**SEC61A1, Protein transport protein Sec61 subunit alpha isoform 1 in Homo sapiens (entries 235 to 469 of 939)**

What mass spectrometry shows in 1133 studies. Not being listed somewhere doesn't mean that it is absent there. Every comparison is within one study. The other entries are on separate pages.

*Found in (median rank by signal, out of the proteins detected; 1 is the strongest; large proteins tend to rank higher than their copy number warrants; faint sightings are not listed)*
- hepatocyte spheroids; no. 750 of 3200 (3 studies, 620 to 850)
- pericytes (Homo sapiens with Severe acute respiratory syndrome coronavirus 2); no. 1100 of 6500 (1 study)
- AML cells; no. 1000 of 5800 (4 studies, 540 to 2100)
- epithelium overlying fibroblastic foci; no. 670 of 2500 (1 study)
- H226 cells; no. 750 of 3100 (1 study)
- myotubes; no. 790 of 3500 (2 studies, 510 to 1100)
- SF188 cells; no. 710 of 2800 (1 study)
- CaOV3 cells; no. 960 of 5000 (1 study)
- HBLAK cells; no. 670 of 2400 (1 study)
- exocrine pancreas; no. 1000 of 5800 (2 studies, 530 to 1500)
- hCMEC/D3 cells; no. 1000 of 5500 (2 studies, 990 to 1000)
- SH-SY5Y cells; no. 1100 of 7100 (15 studies, middle half 820 to 1600)
- THP-1 macrophages; no. 950 of 4800 (8 studies, middle half 810 to 1000)
- dermal lymphatic endothelial cells; no. 930 of 4600 (1 study)
- BPH1 cells; no. 540 of 1600 (1 study)
- HepAD38 cells; no. 920 of 4400 (1 study)
- kidney organoids; no. 900 of 4200 (1 study)
- low-density neutrophils; no. 790 of 3200 (1 study)
- A549 cells (Homo sapiens with Influenza A virus); no. 1300 of 8600 (3 studies, 600 to 2200)
- thyroid; no. 640 of 2100 (2 studies, 630 to 640)
- olfactory neuroepithelial cells; no. 760 of 2900 (1 study)
- bronchial epithelial cells (Homo sapiens with Severe acute respiratory syndrome-related coronavirus); no. 1000 of 5400 (1 study)
- SIG-M5 cells; no. 1100 of 5800 (1 study)
- IGROV1 cells; no. 1000 of 5200 (1 study)
- SK-OV-3 cells; no. 980 of 4900 (2 studies, 820 to 1100)
- dermal microvascular endothelial cells; no. 1200 of 6700 (2 studies, 700 to 1600)
- HEL92.1.7 cells; no. 1100 of 5800 (1 study)
- MM.1S cells; no. 1100 of 5900 (7 studies, 910 to 3400)
- monocytes; no. 730 of 2600 (2 studies, 640 to 810)
- organotypic epidermis; no. 1200 of 6700 (1 study)
- glioma stem cells; no. 1200 of 7000 (3 studies, 620 to 1200)
- ARPE-19 cells; no. 1200 of 6600 (2 studies, 470 to 1900)
- BJ-5ta cells; no. 1200 of 6400 (1 study)
- SKM-1 cells; no. 1100 of 6000 (1 study)
- mobilized peripheral blood CD34+ cells; no. 1300 of 8300 (1 study)
- HPAF-II cells; no. 890 of 3800 (2 studies, 780 to 1000)
- colorectal cancer organoids; no. 1100 of 6200 (3 studies, 1000 to 1400)
- WM239A cells; no. 1200 of 7200 (1 study)
- lentoid bodies; no. 1400 of 8700 (1 study)
- monocyte-derived mature dendritic cells (Homo sapiens with Human alphaherpesvirus 2); no. 900 of 3900 (1 study)
- pheochromocytoma cells; no. 880 of 3600 (1 study)
- A1847 cells; no. 970 of 4400 (1 study)
- Mast97 cells; no. 1400 of 8700 (1 study)
- Huh7 cells (Homo sapiens with SARS coronavirus); no. 1200 of 6500 (1 study)
- prostate; no. 1000 of 4700 (2 studies, 560 to 1500)
- HaCaT cells; no. 1100 of 5800 (5 studies, 480 to 3900)
- HEK293 cells; no. 1100 of 6000 (37 studies, middle half 800 to 1800)
- NCI-H292 cells; no. 1100 of 6000 (1 study)
- liver microtissues; no. 530 of 1300 (1 study)
- hESC-derived organoids; no. 1200 of 7200 (1 study)
- mature monocyte-derived dendritic cells (Homo sapiens with human herpesvirus 2); no. 920 of 3800 (1 study)
- aortic endothelial cells; no. 1200 of 6100 (2 studies, 930 to 1400)
- RPE1 cells; no. 920 of 3800 (4 studies, 770 to 1100)
- KCNR cells; no. 1400 of 8700 (1 study)
- synovial fibroblasts; no. 1100 of 6000 (1 study)
- GAMG cells; no. 1200 of 7000 (2 studies, 710 to 1800)
- AGS cells; no. 1100 of 5300 (3 studies, 800 to 1200)
- OVCAR-8 cells; no. 970 of 4100 (2 studies, 840 to 1100)
- MDA-MB-231 cells; no. 1000 of 4800 (28 studies, middle half 780 to 1500)
- carotid atherosclerotic plaque; no. 1000 of 4400 (1 study)
- midbrain organoids; no. 1200 of 6300 (1 study)
- kidney cortex; no. 1200 of 6200 (1 study)
- WI-38 cells; no. 760 of 2500 (1 study)
- MDA-MB-468 cells; no. 1200 of 6200 (4 studies, 530 to 2600)
- A549 cells (Homo sapiens with Influenza B virus); no. 1100 of 5300 (1 study)
- A375R cells; no. 1100 of 5600 (1 study)
- neuroblastoma cells; no. 940 of 3800 (1 study)
- SK-HEP-1 cells; no. 920 of 3600 (1 study)
- T-REx-293 cells; no. 1300 of 7100 (2 studies, 760 to 1800)
- U937 cells; no. 1200 of 5800 (5 studies, 1000 to 2700)
- maternal-fetal contact region; no. 530 of 1200 (1 study)
- Kasumi-1 cells; no. 1100 of 5200 (2 studies, 780 to 1400)
- H1299 cells; no. 1300 of 7300 (3 studies, 980 to 2800)
- colon mucosa; no. 940 of 3700 (4 studies, 600 to 1400)
- HMEC-1 cells; no. 890 of 3300 (1 study)
- iPSC-derived microglia; no. 1200 of 6500 (3 studies, 1200 to 1300)
- PNT1A cells; no. 1100 of 5300 (1 study)
- alveoli; no. 580 of 1400 (1 study)
- RKO cells; no. 1200 of 5900 (7 studies, 680 to 3400)
- Huh7 xenograft tumor (Homo sapiens with Mus musculus); no. 1000 of 4400 (1 study)
- iPSC-derived midbrain progenitor cells; no. 1300 of 6700 (1 study)
- OCI-AML5 cells; no. 1200 of 5900 (1 study)
- keratinocytes; no. 990 of 4100 (4 studies, 600 to 1700)
- Panc-1 cells; no. 1200 of 6200 (6 studies, 280 to 2900)
- colorectal adenoma; no. 1100 of 5200 (2 studies, 1000 to 1200)
- SK-N-BE(2)-C cells; no. 1100 of 4700 (1 study)
- glioblastoma stem cells; no. 850 of 2900 (2 studies, 500 to 1200)
- OCI-AML2 cells; no. 1100 of 5200 (2 studies, 900 to 1400)
- iPSC-derived cardiomyocyte differentiation culture; no. 1000 of 4400 (1 study)
- lymphoma cell lines; no. 1500 of 9100 (1 study)
- CFPAC-1 cells; no. 750 of 2300 (1 study)
- SKOV3-IP1 cells; no. 1300 of 6300 (1 study)
- HEL cells; no. 1200 of 5500 (1 study)
- BT40 cells; no. 1100 of 4600 (1 study)
- esophagus; no. 1100 of 4600 (4 studies, 45 to 2100)
- intermediate monocytes; no. 1000 of 4100 (1 study)
- A-498 cells; no. 1400 of 7400 (1 study)
- urothelial tumor cells; no. 980 of 3700 (1 study)
- monocyte-derived mature dendritic cells (Homo sapiens with Human alphaherpesvirus 1); no. 1000 of 3900 (1 study)
- SW1710 cells; no. 810 of 2500 (1 study)
- ACH-3P cells; no. 820 of 2600 (1 study)
- OKF6/TERT1 cells; no. 1000 of 4100 (1 study)
- honeycomb cyst airway; no. 960 of 3500 (1 study)
- ascending colon; no. 770 of 2300 (1 study)
- SEM cells; no. 1500 of 8100 (1 study)
- LS174T cells; no. 1100 of 4700 (2 studies, 480 to 1800)
- renal proximal tubular epithelial cells; no. 1400 of 7500 (1 study)
- embryo; no. 560 of 1200 (1 study)
- renal proximal tubular epithelial cells (Homo sapiens with BK polyomavirus); no. 1400 of 7500 (1 study)
- A673 cells; no. 1300 of 5900 (2 studies, 940 to 1600)
- Calu-3 cells; no. 1400 of 7400 (2 studies, 640 to 2200)
- K562 cells; no. 1300 of 6200 (19 studies, middle half 980 to 2500)
- myospheres; no. 810 of 2500 (1 study)
- MDA-MB-231-LM2 cells; no. 1200 of 5600 (1 study)
- H1975 cells; no. 900 of 3000 (1 study)
- A549-ACE2 cells (Homo sapiens with Severe acute respiratory syndrome-related coronavirus); no. 1200 of 5700 (1 study)
- lung tumor; no. 1100 of 4700 (5 studies, 980 to 1600)
- MAST109 cells; no. 1500 of 8700 (1 study)
- HT-29 cells; no. 1400 of 7100 (6 studies, 280 to 3100)
- KM12 cells; no. 1400 of 6700 (1 study)
- A549 cells; no. 1400 of 6700 (20 studies, middle half 920 to 1900)
- astrocytes; no. 1000 of 4000 (3 studies, 900 to 1100)
- HK-2 cells; no. 1100 of 4600 (2 studies, 900 to 1400)
- adipocytes; no. 1000 of 3700 (2 studies)
- SCC-25 cells; no. 950 of 3300 (1 study)
- HD-MB03 cells; no. 1100 of 4300 (2 studies, 690 to 1500)
- OV81.2 cells; no. 1400 of 7200 (1 study)
- C3A cells; no. 990 of 3400 (1 study)
- NT2-D1 cells; no. 1200 of 4800 (1 study)
- LS180 cells; no. 1800 of 11000 (1 study)
- myoblasts (Homo sapiens with Zika virus); no. 980 of 3300 (1 study)
- UPMM2 cells; no. 930 of 3000 (1 study)
- 2-cell embryo; no. 1300 of 6100 (1 study)
- UPMM3 cells; no. 980 of 3200 (1 study)
- SUIT-2 cells; no. 860 of 2500 (1 study)
- DU145 cells; no. 1400 of 6200 (2 studies, 880 to 1800)
- Caco-2 cells; no. 1200 of 4900 (6 studies, 400 to 3800)
- THP-1 cells (Homo sapiens with Mycobacterium marinum); no. 950 of 3100 (1 study)
- NCI-H1650 cells; no. 1000 of 3300 (1 study)
- hTERT RPE-1 cells; no. 1500 of 7800 (2 studies, 1300 to 1800)
- U1 cells (Homo sapiens with Human immunodeficiency virus 1); no. 1400 of 6400 (1 study)
- adrenal gland; no. 1400 of 6300 (3 studies, 1300 to 3500)
- nasal mucosa; no. 1100 of 4000 (1 study)
- SNU-387 cells; no. 1400 of 6300 (2 studies, 960 to 1800)
- iPSC-derived cardiomyocytes; no. 1400 of 6000 (7 studies, 650 to 1900)
- urothelial tumoroids; no. 1100 of 3800 (1 study)
- Huh7 cells (Homo sapiens with Severe acute respiratory syndrome coronavirus 2); no. 1500 of 7600 (1 study)
- Jurkat cells; no. 1500 of 6800 (9 studies, middle half 1200 to 3100)
- CHME3 cells; no. 1100 of 3800 (1 study)
- H4 cells; no. 1300 of 5100 (1 study)
- interventricular septum; no. 1300 of 5400 (1 study)
- colorectal tumor; no. 1200 of 4700 (4 studies, 840 to 2600)
- OCI-AML3 cells; no. 1200 of 4300 (3 studies, 910 to 1500)
- kidney; no. 1100 of 3800 (4 studies, 960 to 2100)
- EA.hy926 cells; no. 1600 of 7900 (2 studies, 1500 to 1700)
- HAP1 cells; no. 1500 of 7100 (11 studies, middle half 820 to 2800)
- pancreatic islets; no. 1200 of 4700 (3 studies, 240 to 1300)
- fibroblastic foci; no. 940 of 2700 (1 study)
- NCI-H838 cells; no. 1000 of 3100 (1 study)
- aortic smooth muscle cells; no. 1300 of 5300 (1 study)
- ileum; no. 1100 of 3500 (1 study)
- coronary artery endothelial cells; no. 1000 of 3100 (3 studies, 700 to 1200)
- Capan-2 cells; no. 1100 of 3700 (2 studies)
- sonicate fluid; no. 960 of 2700 (1 study)
- jejunal mucosa; no. 1500 of 6400 (1 study)
- mesenchymal stem cells; no. 1300 of 4800 (4 studies, 270 to 2100)
- H460 cells; no. 1300 of 4800 (2 studies)
- induced neurons; no. 1400 of 5900 (5 studies, 870 to 3700)
- SU-DIPGXIII cells; no. 950 of 2600 (1 study)
- T2 cells; no. 1300 of 4700 (1 study)
- UM-UC-3 cells; no. 1200 of 4100 (2 studies, 860 to 1500)
- HCT116 cells; no. 1400 of 5400 (27 studies, middle half 1200 to 1900)
- ChiPS4 cells; no. 1200 of 3900 (1 study)
- iPS cells; no. 1100 of 3400 (5 studies, 600 to 1400)
- TT cells; no. 1700 of 8100 (1 study)
- HEK293T cells; no. 1400 of 5600 (38 studies, middle half 920 to 2200)
- T47D cells; no. 1300 of 4600 (6 studies, 880 to 1900)
- sperm; no. 1300 of 5000 (5 studies, 1000 to 2000)
- 22Rv1 cells; no. 1400 of 5600 (6 studies, 430 to 2900)
- pancreatic neuroendocrine neoplasm; no. 1600 of 7000 (1 study)
- UPMD2 cells; no. 1100 of 3200 (1 study)
- cancer-associated fibroblasts; no. 1600 of 6700 (2 studies, 1000 to 2100)
- JeKo-1 cells; no. 1400 of 5500 (1 study)
- endothelial cells; no. 1300 of 4300 (1 study)
- RS4;11 cells; no. 1500 of 5800 (1 study)
- breast tumor; no. 1300 of 4600 (5 studies, 600 to 3000)
- MEG-01 cells; no. 1700 of 7300 (2 studies, 1200 to 2100)
- astrocytes (Homo sapiens with Severe acute respiratory syndrome coronavirus 2); no. 1400 of 5600 (1 study)
- LUHMES cells; no. 1300 of 4700 (2 studies, 1200 to 1500)
- melanoma; no. 1700 of 7300 (3 studies, 1500 to 2400)
- iPSC-derived podocytes; no. 1100 of 3400 (1 study)
- testis; no. 1500 of 5700 (1 study)
- iPSC-derived midbrain dopaminergic neurons; no. 1600 of 6800 (2 studies, 1200 to 2000)
- neural stem cell spheroids; no. 1000 of 2600 (1 study)
- tumor-associated macrophages; no. 1300 of 4700 (2 studies, 880 to 1800)
- lung; no. 1300 of 4600 (6 studies, 530 to 2300)
- temporal artery; no. 1300 of 4200 (1 study)
- astrocytes (Homo sapiens with Human immunodeficiency virus 1 with Severe acute respiratory syndrome coronavirus 2); no. 1500 of 5600 (1 study)
- cardiac microtissue; no. 1100 of 3300 (1 study)
- OSU-CLL cells; no. 580 of 840 (1 study)
- bone marrow mesenchymal stem cells; no. 1500 of 5500 (2 studies, 1000 to 2000)
- cerebral organoids; no. 1700 of 6800 (5 studies, 1200 to 4100)
- ovary; no. 1200 of 3600 (2 studies, 1100 to 1300)
- endometrium; no. 1300 of 4000 (1 study)
- peripheral blood mononuclear cells; no. 1500 of 5700 (4 studies, 820 to 2000)
- HFFF-TERT fibroblasts (Homo sapiens with Human betaherpesvirus 5); no. 1700 of 7000 (2 studies, 1200 to 2200)
- monocyte-derived mature dendritic cells; no. 1300 of 3900 (1 study)
- 143B cells; no. 1400 of 4500 (1 study)
- MCF-7 cells; no. 1500 of 5700 (22 studies, middle half 890 to 2100)
- HSC-6 cells; no. 1200 of 3200 (1 study)
- myoblasts; no. 1100 of 2700 (2 studies, 1000 to 1100)
- HPAC cells; no. 1400 of 4300 (2 studies, 1100 to 1600)
- craniopharyngioma; no. 1300 of 3600 (1 study)
- SCC61 cells; no. 1200 of 3300 (1 study)
- Hs 766T cells; no. 1100 of 2700 (1 study)
- GP2d cells; no. 1700 of 6200 (1 study)
- HGEK-16 gingival keratinocytes; no. 1200 of 3100 (1 study)
- chorionic villi; no. 720 of 1100 (2 studies, 380 to 1100)
- RERF-LC-KJ cells; no. 1200 of 3300 (1 study)
- glioblastoma cells; no. 1700 of 6400 (5 studies, 820 to 2900)
- urothelial cells; no. 1800 of 7500 (1 study)
- HUVEC-CS cells; no. 1600 of 5900 (1 study)
- Ramos cells; no. 1400 of 4500 (5 studies, 740 to 3000)
- synovial membrane; no. 1800 of 7000 (1 study)
- C-28/I2 cells; no. 1300 of 3800 (1 study)
- skeletal muscle fibers; no. 1100 of 2400 (1 study)
- SW48 cells; no. 1200 of 3400 (1 study)
- acute myeloid leukemia cells; no. 1400 of 4300 (1 study)
- THP-1 cells (Homo sapiens with Semliki Forest virus); no. 1500 of 4900 (1 study)
- anterior lens capsule; no. 1600 of 5500 (1 study)
- GSC456 glioblastoma stem cells; no. 1800 of 7000 (1 study)
- OPM-2 cells; no. 2000 of 8100 (1 study)
- alveolar type 2 epithelial cells; no. 1100 of 2600 (1 study)
- colon; no. 1100 of 2700 (5 studies, 460 to 1500)
- SK-BR-3 cells; no. 1400 of 4400 (2 studies, 1400 to 1500)